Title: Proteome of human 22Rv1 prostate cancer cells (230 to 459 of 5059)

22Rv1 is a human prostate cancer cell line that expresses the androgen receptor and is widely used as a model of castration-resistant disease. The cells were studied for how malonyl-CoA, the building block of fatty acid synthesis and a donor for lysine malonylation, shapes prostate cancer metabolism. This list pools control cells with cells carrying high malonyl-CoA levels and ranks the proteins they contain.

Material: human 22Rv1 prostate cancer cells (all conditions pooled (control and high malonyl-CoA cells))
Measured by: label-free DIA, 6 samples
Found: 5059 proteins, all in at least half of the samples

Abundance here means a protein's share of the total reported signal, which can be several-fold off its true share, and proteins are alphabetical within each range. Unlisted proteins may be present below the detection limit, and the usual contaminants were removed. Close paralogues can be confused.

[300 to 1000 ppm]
Alanine--tRNA ligase, cytoplasmic (AARS1); 3-ketoacyl-CoA thiolase, mitochondrial (ACAA2); Very long-chain specific acyl-CoA dehydrogenase, mitochondrial (ACADVL); Aconitate hydratase, mitochondrial (ACO2); Double-stranded RNA-specific adenosine deaminase (ADAR); Alkyldihydroxyacetonephosphate synthase, peroxisomal (AGPS); Adenosylhomocysteinase (AHCY); Protein AHNAK2 (AHNAK2); Apoptosis-inducing factor 1, mitochondrial (AIFM1); Alkaline phosphatase, placental type (ALPP/ALPG); THO complex subunit 4 (ALYREF); Acidic leucine-rich nuclear phosphoprotein 32 family member A (ANP32A); Acidic leucine-rich nuclear phosphoprotein 32 family member B (ANP32B); Annexin A5 (ANXA5); Annexin A6 (ANXA6); DNA repair nuclease/redox regulator APEX1 (APEX1).
ADP-ribosylation factor 1 (ARF1/ARF3); Rho GDP-dissociation inhibitor 1 (ARHGDIA); Atlastin-3 (ATL3); Sodium/potassium-transporting ATPase subunit alpha-1 (ATP1A1); ATP synthase peripheral stalk subunit b, mitochondrial (ATP5PB); ATP synthase peripheral stalk subunit d, mitochondrial (ATP5PD); V-type proton ATPase catalytic subunit A (ATP6V1A); B-cell receptor-associated protein 31 (BCAP31); Bcl-2-associated transcription factor 1 (BCLAF1); Ribosome biogenesis protein BRX1 homolog (BRIX1); Complement component 1 Q subcomponent-binding protein, mitochondrial (C1QBP); Calcyclin-binding protein (CACYBP); Cullin-associated NEDD8-dissociated protein 1 (CAND1); F-actin-capping protein subunit beta (CAPZB); Chromobox protein homolog 3 (CBX3); Complement decay-accelerating factor (CD55).
CD59 glycoprotein (CD59); Cell division cycle 5-like protein (CDC5L); Chromodomain-helicase-DNA-binding protein 4 (CHD4); Chloride intracellular channel protein 1 (CLIC1); CCHC-type zinc finger nucleic acid binding protein (CNBP); Coatomer subunit alpha (COPA); Coatomer subunit beta (COPB1); Coatomer subunit beta' (COPB2); Carnitine O-palmitoyltransferase 1, liver isoform (CPT1A); Cysteine and glycine-rich protein 1 (CSRP1); CTP synthase 1 (CTPS1); Src substrate cortactin (CTTN); Aspartate--tRNA ligase, cytoplasmic (DARS1); Drebrin (DBN1); ATP-dependent RNA helicase DDX18 (DDX18); ATP-dependent RNA helicase DDX3X (DDX3X/DDX3Y).
Probable ATP-dependent RNA helicase DDX5 (DDX5); DnaJ homolog subfamily B member 11 (DNAJB11); DnaJ homolog subfamily C member 3 (DNAJC3); Desmoplakin (DSP); Deoxyuridine 5'-triphosphate nucleotidohydrolase, mitochondrial (DUT); Elongation factor 1-alpha 2 (EEF1A2); Elongation factor 1-delta (EEF1D); 116 kDa U5 small nuclear ribonucleoprotein component (EFTUD2); Epidermal growth factor receptor (EGFR); Eukaryotic translation initiation factor 2 subunit 1 (EIF2S1); Eukaryotic translation initiation factor 2 subunit 3 (EIF2S3/EIF2S3B); Eukaryotic translation initiation factor 3 subunit B (EIF3B); Eukaryotic translation initiation factor 3 subunit C (EIF3C/EIF3CL); Eukaryotic initiation factor 4A-III (EIF4A3); Eukaryotic translation initiation factor 4B (EIF4B); Eukaryotic translation initiation factor 4 gamma 1 (EIF4G1).
Eukaryotic translation initiation factor 5B (EIF5B); Emerin (EMD); Enhancer of rudimentary homolog (ERH); Endoplasmic reticulum resident protein 44 (ERP44); Electron transfer flavoprotein subunit alpha, mitochondrial (ETFA); Ezrin (EZR); Flap endonuclease 1 (FEN1); Fumarate hydratase, mitochondrial (FH); Peptidyl-prolyl cis-trans isomerase FKBP4 (FKBP4); Fascin (FSCN1); Far upstream element-binding protein 3 (FUBP3); Ras GTPase-activating protein-binding protein 1 (G3BP1); Glucose-6-phosphate 1-dehydrogenase (G6PD); Polypeptide N-acetylgalactosaminyltransferase 2 (GALNT2); Guanine deaminase (GDA); Rab GDP dissociation inhibitor beta (GDI2).
Glutamine--fructose-6-phosphate aminotransferase [isomerizing] 1 (GFPT1); Glutamate dehydrogenase 1, mitochondrial (GLUD1/GLUD2); Histone H1.5 (H1-5); Histone H2A.V (H2AZ2/H2AZ1); Trifunctional enzyme subunit alpha, mitochondrial (HADHA); Vigilin (HDLBP); Heterogeneous nuclear ribonucleoprotein A0 (HNRNPA0); Heterogeneous nuclear ribonucleoprotein A/B (HNRNPAB); Heterogeneous nuclear ribonucleoprotein D-like (HNRNPDL); Heterogeneous nuclear ribonucleoprotein U-like protein 1 (HNRNPUL1); Peroxisomal multifunctional enzyme type 2 (HSD17B4); Heat shock protein beta-1 (HSPB1); Isoleucine--tRNA ligase, cytoplasmic (IARS1); MICOS complex subunit MIC60 (IMMT); Inverted formin-2 (INF2); Importin-5 (IPO5).
Importin-7 (IPO7); E3 ubiquitin-protein ligase Itchy homolog (ITCH); Integrin beta-1 (ITGB1); Lysine--tRNA ligase (KARS1); KH domain-containing, RNA-binding, signal transduction-associated protein 1 (KHDRBS1); Kinesin-1 heavy chain (KIF5B); Kinectin (KTN1); Leucine--tRNA ligase, cytoplasmic (LARS1); Protein ERGIC-53 (LMAN1); LIM domain only protein 7 (LMO7); Lon protease homolog, mitochondrial (LONP1); Leucine-rich repeat-containing protein 59 (LRRC59); Core histone macro-H2A.1 (MACROH2A1); Protein mago nashi homolog (MAGOH/MAGOHB); Microtubule-associated protein 4 (MAP4); DNA replication licensing factor MCM2 (MCM2).
DNA replication licensing factor MCM3 (MCM3); DNA replication licensing factor MCM4 (MCM4); DNA replication licensing factor MCM5 (MCM5); Malate dehydrogenase, cytoplasmic (MDH1); Proliferation marker protein Ki-67 (MKI67); Mitochondrial carrier homolog 2 (MTCH2); C-1-tetrahydrofolate synthase, cytoplasmic (MTHFD1); Myb-binding protein 1A (MYBBP1A); Myosin light polypeptide 6 (MYL6); Nascent polypeptide-associated complex subunit alpha, muscle-specific form (NACA); RNA cytidine acetyltransferase (NAT10); Protein Niban 2 (NIBAN2); Nucleoside diphosphate kinase B (NME2/NME2P1); NAD(P) transhydrogenase, mitochondrial (NNT); Nucleolar protein 58 (NOP58); Nuclear pore complex protein Nup155 (NUP155).
Nuclear pore membrane glycoprotein 210 (NUP210); Succinyl-CoA:3-ketoacid coenzyme A transferase 1, mitochondrial (OXCT1); Bifunctional phosphoribosylaminoimidazole carboxylase/phosphoribosylaminoimidazole succinocarboxamide synthetase (PAICS); Poly(rC)-binding protein 1 (PCBP1); Proliferating cell nuclear antigen (PCNA); ATP-dependent 6-phosphofructokinase, platelet type (PFKP); D-3-phosphoglycerate dehydrogenase (PHGDH); Perilipin-3 (PLIN3); Procollagen-lysine,2-oxoglutarate 5-dioxygenase 1 (PLOD1); Serine/threonine-protein phosphatase 2A 65 kDa regulatory subunit A alpha isoform (PPP2R1A); Peroxiredoxin-4 (PRDX4); Peroxiredoxin-5, mitochondrial (PRDX5); Glucosidase 2 subunit beta (PRKCSH); Protein arginine N-methyltransferase 1 (PRMT1); Proteasome subunit alpha type-1 (PSMA1); 26S proteasome non-ATPase regulatory subunit 1 (PSMD1).
26S proteasome non-ATPase regulatory subunit 2 (PSMD2); Prostaglandin E synthase 3 (PTGES3); Poly(U)-binding-splicing factor PUF60 (PUF60); Pyrroline-5-carboxylate reductase 1, mitochondrial (PYCR1); Glutamine--tRNA ligase (QARS1); Ras-related protein Rab-14 (RAB14); Arginine--tRNA ligase, cytoplasmic (RARS1); RNA-binding protein 14 (RBM14); Regulator of chromosome condensation (RCC1); Protein RCC2 (RCC2); ATP-dependent DNA helicase Q1 (RECQL); Ribonuclease inhibitor (RNH1); Large ribosomal subunit protein uL16 (RPL10); Large ribosomal subunit protein uL5 (RPL11); Large ribosomal subunit protein eL13 (RPL13); Large ribosomal subunit protein eL18 (RPL18).
Large ribosomal subunit protein eL20 (RPL18A); Large ribosomal subunit protein eL19 (RPL19); Large ribosomal subunit protein eL21 (RPL21); Large ribosomal subunit protein uL14 (RPL23); Large ribosomal subunit protein uL23 (RPL23A); Large ribosomal subunit protein eL30 (RPL30); Large ribosomal subunit protein eL32 (RPL32); Large ribosomal subunit protein eL43 (RPL37A); Large ribosomal subunit protein eL38 (RPL38); Large ribosomal subunit protein uL6 (RPL9); Dolichyl-diphosphooligosaccharide--protein glycosyltransferase subunit 2 (RPN2); Small ribosomal subunit protein eS10 (RPS10/RPS10P5); Small ribosomal subunit protein eS12 (RPS12); Small ribosomal subunit protein uS15 (RPS13); Small ribosomal subunit protein uS11 (RPS14); Small ribosomal subunit protein uS8 (RPS15A).
Small ribosomal subunit protein uS9 (RPS16); Small ribosomal subunit protein eS19 (RPS19); Small ribosomal subunit protein uS10 (RPS20); Small ribosomal subunit protein uS7 (RPS5); Small ribosomal subunit protein eS6 (RPS6); Small ribosomal subunit protein eS8 (RPS8); Small ribosomal subunit protein uS4 (RPS9); Ribosome-binding protein 1 (RRBP1); Ribonucleoside-diphosphate reductase large subunit (RRM1); Ribosomal L1 domain-containing protein 1 (RSL1D1); Reticulon-4 (RTN4); RuvB-like 1 (RUVBL1); Scaffold attachment factor B1 (SAFB); Stromal cell-derived factor 2-like protein 1 (SDF2L1); Vesicle-trafficking protein SEC22b (SEC22B); Septin-7 (SEPTIN7).
Septin-9 (SEPTIN9); Splicing factor 1 (SF1); Splicing factor 3A subunit 1 (SF3A1); Splicing factor 3B subunit 3 (SF3B3); 14-3-3 protein sigma (SFN); Serine hydroxymethyltransferase, mitochondrial (SHMT2); ADP/ATP translocase 3 (SLC25A6); SWI/SNF-related matrix-associated actin-dependent regulator of chromatin subfamily A member 5 (SMARCA5); Structural maintenance of chromosomes protein 1A (SMC1A); Structural maintenance of chromosomes protein 3 (SMC3); U1 small nuclear ribonucleoprotein 70 kDa (SNRNP70); Serine/arginine repetitive matrix protein 2 (SRRM2); Serrate RNA effector molecule homolog (SRRT); Serine/arginine-rich splicing factor 1 (SRSF1); Serine-threonine kinase receptor-associated protein (STRAP); FACT complex subunit SPT16 (SUPT16H).
Transgelin-2 (TAGLN2); Transaldolase (TALDO1); Transferrin receptor protein 1 (TFRC); Thyroid hormone receptor-associated protein 3 (THRAP3); Talin-1 (TLN1); Transmembrane emp24 domain-containing protein 10 (TMED10); Lamina-associated polypeptide 2, isoform alpha (TMPO); Transportin-1 (TNPO1); Mitochondrial import receptor subunit TOM22 homolog (TOMM22); Mitochondrial import receptor subunit TOM70 (TOMM70); DNA topoisomerase 1 (TOP1); DNA topoisomerase 2-alpha (TOP2A); Tubulin alpha-1B chain (TUBA1B); Thioredoxin domain-containing protein 5 (TXNDC5); Thioredoxin reductase 1, cytoplasmic (TXNRD1); Cytochrome b-c1 complex subunit 1, mitochondrial (UQCRC1).
Valine--tRNA ligase (VARS1); Vacuolar protein sorting-associated protein 35 (VPS35); Tryptophan--tRNA ligase, cytoplasmic (WARS1); WD repeat-containing protein 1 (WDR1); 14-3-3 protein beta/alpha (YWHAB); 14-3-3 protein theta (YWHAQ).